Trypanosoma brucei cells after 3 days of TbPH1/TbKifX2A RNAi versus uninduced cells

Trypanosoma brucei cells carrying a doxycycline-inducible RNAi construct were induced for 3 days to knock down TbPH1 and TbKifX2A together and compared with the same cells left uninduced. TbPH1 is a kinesin-like protein whose motor domain is likely inactive. TbKifX2A is a kinetoplastid-specific X2-family kinesin. The two bind each other on the microtubule quartet around the flagellar pocket.

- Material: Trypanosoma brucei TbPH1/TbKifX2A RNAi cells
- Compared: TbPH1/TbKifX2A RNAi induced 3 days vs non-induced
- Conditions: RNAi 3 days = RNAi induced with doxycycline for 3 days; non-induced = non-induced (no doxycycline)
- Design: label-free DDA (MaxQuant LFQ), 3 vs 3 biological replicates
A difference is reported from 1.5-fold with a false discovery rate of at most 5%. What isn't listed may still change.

Of 3715 proteins tested, 1 was higher and 4 lower in “RNAi 3 days” than in “non-induced”.

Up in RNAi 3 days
- Tb927.11.11750 (membrane-bound acid phosphatase, putative) — 1.9-fold, 3/3 agree

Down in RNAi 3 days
- Tb927.3.2490 (hypothetical protein, conserved) — 31-fold, 3/3 agree
- Tb927.9.15470 (kinesin, putative) — 12-fold, 3/3 agree
- Tb927.9.9730 (Flagellar pocket protein FP45) — 2.7-fold, 3/3 agree
- Tb927.6.2880 (kinesin, putative) — 2.2-fold, 3/3 agree

Few proteins pass the test, and the two steepest drops, a conserved hypothetical protein and a putative kinesin, fit the RNAi targets. Smaller falls in the flagellar pocket protein FP45 and a second putative kinesin are consistent with partners that are reported to be lost along with the targets. A putative membrane-bound acid phosphatase rises.